RH39 – DEAD-box ATP-dependent RNA helicase 39, Arabidopsis thaliana [Q56X76]

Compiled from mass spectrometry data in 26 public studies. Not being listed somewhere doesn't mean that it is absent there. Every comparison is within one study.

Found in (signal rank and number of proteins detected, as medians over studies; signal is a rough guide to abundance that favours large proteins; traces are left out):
• seedling	#2400 of 5100 (8 studies, middle half 2000 to 2900)
• whole plant	#2500 of 4900 (3 studies, 1800 to 2700)
• cell suspension culture	#2500 of 4800 (1 study)

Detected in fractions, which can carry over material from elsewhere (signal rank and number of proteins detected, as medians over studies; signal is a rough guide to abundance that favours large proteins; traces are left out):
• leaf, cell wall	#460 of 2300 (1 study)

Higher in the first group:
• seedlings of Arabidopsis thaliana Col-0 | clpc1 mutant vs wild type | 25× (n=3)
• seedlings of Arabidopsis thaliana Col-0 | gun1-101 clpc1 double mutant (20 days) vs wild type (11 days) | 15× (n=3)
• 3-day-old Arabidopsis thaliana seedlings | bpg2-2 mutant vs wild type | 3.5× (n=3)
• whole Arabidopsis thaliana plants | var1-1 mutant vs wild type, under cold stress at 12 °C | 2.5× (n=3)
• shoots of Arabidopsis thaliana seedlings | 48 h phosphate resupply vs continued phosphate starvation | 14× (n=4)
• shoots of 14-day-old Arabidopsis thaliana seedlings grown on MS Gelzan plates | proUBQ10::sfGFP-MfnG (OMY-producing) vs wild type | 1.9× (n=3)

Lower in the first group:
• seeds of Arabidopsis thaliana accession Cvi-0 vs seeds of Arabidopsis thaliana accession Col-0 | Cvi-0 vs Col-0, imbibed seeds, polysomal fraction | 2.8× (n=3)
• rof1 rof2 double mutant Arabidopsis thaliana seedlings vs wild-type Arabidopsis thaliana seedlings | rof1 rof2 double mutant vs wild type, both at 22 °C | 2.1× (n=3)
• rof1 rof2 double mutant Arabidopsis thaliana seedlings vs wild-type Arabidopsis thaliana seedlings | rof1 rof2 double mutant vs wild type, both after heat acclimation at 37 °C | 2.3× (n=3)
• 15-day-old Arabidopsis thaliana Col-0 seedlings grown on MS agar with 1% sucrose | cycloheximide (24 h) vs no cycloheximide (24 h), wild type | 2.8× (n=5)
• Arabidopsis thaliana Col-0 plants | carbon starvation vs control with carbon | 2.8× (n=4)
• Arabidopsis thaliana Col-0 plants | nitrogen starvation vs control with nitrogen | 8× (n=4)
• Arabidopsis thaliana plants | carbon starvation vs control with carbon, in atg5 knockout | 6.5× (n=4)
• Arabidopsis thaliana plants | nitrogen starvation vs control with nitrogen, in atg5 knockout | 8.7× (n=4); this study has 2 more such comparisons

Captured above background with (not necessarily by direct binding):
• anti-GFP pull-downs from nuclear extracts of induced inflorescences of Arabidopsis thaliana pSPL:SPL-GFP pAP1:AP1-GR ap1 cal plants at 9 days after induction vs nuclear extracts of induced inflorescences of Arabidopsis thaliana pSPL:SPL-GFP pAP1:AP1-GR ap1 cal plants at 9 days after induction | SPL-GFP anti-GFP pull-down vs input | 4.5× (n=4)
• oligo(dT) RNA interactome capture pull-downs from leaves of mature Arabidopsis thaliana Col-0 plants | UV crosslinked vs non-crosslinked oligo(dT) capture | 6.1× (n=4)
• anti-HA pull-downs from mitochondria purified from Arabidopsis thaliana | mtIF3-HA pull-down vs wild-type control pull-down | quantified only in mtIF3-HA (n=2)
• immunoprecipitates from mitochondria-enriched fractions of Arabidopsis thaliana seedlings | RPL18 pull-down vs Col-0 control | quantified only in RPL18 IP (n=2)
• streptavidin pull-downs from biotin-treated rhm1-1 mutant seedlings expressing TurboID-YFP-LTI6b vs streptavidin pull-downs from biotin-treated rhm1-1 mutant seedlings without TurboID construct | TurboID-YFP-LTI6b pull-down vs untagged rhm1-1 background | 5.1× (n=3)
• anti-GFP pull-downs from total extracts of 10-day-old Arabidopsis thaliana seedlings | ACINUS-VENUS-TurboID pull-down vs YFP-TurboID control pull-down | 2.8× (n=3)